**Metabolite changes in vemurafenib-resistant versus parental human A375 melanoma cells (negative mode)**

A375 melanoma cells carry the BRAF V600E mutation and respond to the BRAF inhibitor vemurafenib. Resistant populations were derived by a week of high-dose vemurafenib, which leaves only surviving persister cells, followed by several weeks at a lower dose. These resistant cells were compared with untreated parental cells. The study proposes that acquired resistance depends on increased fatty acid oxidation and a shift from glycolysis towards mitochondrial respiration.

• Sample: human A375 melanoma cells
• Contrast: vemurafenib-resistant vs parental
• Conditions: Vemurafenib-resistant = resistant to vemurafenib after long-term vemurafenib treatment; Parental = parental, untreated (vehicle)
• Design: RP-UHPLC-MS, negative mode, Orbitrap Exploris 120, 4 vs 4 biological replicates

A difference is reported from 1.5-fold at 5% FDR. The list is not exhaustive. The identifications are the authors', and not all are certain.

Of 78 compounds compared, 23 were higher and 25 lower in “Vemurafenib-resistant” than in “Parental”.

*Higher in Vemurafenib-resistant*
• 6-Phosphogluconic acid; 32x
• Inosine; 18x
• Arachidonic acid; 15x
• Guanosine; 14x
• EPA; 12x
• FMN; 10x
• Uracil; 9.9x
• Ribose 1-phosphate; 6.8x
• Linoleic acid; 6.6x
• Docosapentaenoic acid; 6.3x
• Ribose; 5.5x
• Docosahexaenoic acid; 4.4x
• Dihomo-gamma-linolenic acid; 4.3x
• alpha-Linolenic acid; 3.1x
• Sedoheptulose 1-phosphate; 2.1x
• Serine; 2.1x
• 2-Phosphoglyceric acid or 3-Phosphoglyceric acid; 1.9x
• Erythrose 4-phosphate; 1.8x
• Phosphoenolpyruvic acid; 1.7x
• FA 16:1; 1.7x
• Glucose; 1.7x
• Glucose 6-phosphate; 1.6x
• NADP+; 1.6x

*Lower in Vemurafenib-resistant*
• Phosphocreatine; 13x
• N-Acetylneuraminic acid; 13x
• Pantothenic acid; 7.1x
• trans-4-Hydroxyproline; 6.4x
• 2-Oxoglutaric acid; 5.1x
• S-Adenosylhomocysteine; 4.5x
• Lactic acid; 4.2x
• ATP; 3.8x
• Glutathione; 3.6x
• 2-Hydroxyglutaric acid or Citramalic acid; 3.5x
• PRPP; 3.5x
• UDP-glucose; 3.4x
• CMP-N-acetylneuraminic acid; 3.3x
• ADP; 3.1x
• CTP; 2.7x
• GTP; 2.6x
• UTP; 2.4x
• CDP; 2.2x
• Fumaric acid; 2.2x
• GDP; 2.1x
• UDP; 2x
• Malic acid; 1.9x
• Glyceraldehyde 3-phosphate or Dihydroxyacetone phosphate; 1.7x
• 5-Oxoproline; 1.6x
• Glycerol 3-phosphate; 1.6x

Lactate is lower in resistant cells, in line with a move away from glycolytic metabolism. 6-Phosphogluconate and other pentose phosphate pathway metabolites rise sharply, as do free polyunsaturated fatty acids, while nucleoside triphosphates, phosphocreatine and glutathione fall. The resistant cells were derived under vemurafenib, so the comparison combines drug exposure with acquired resistance.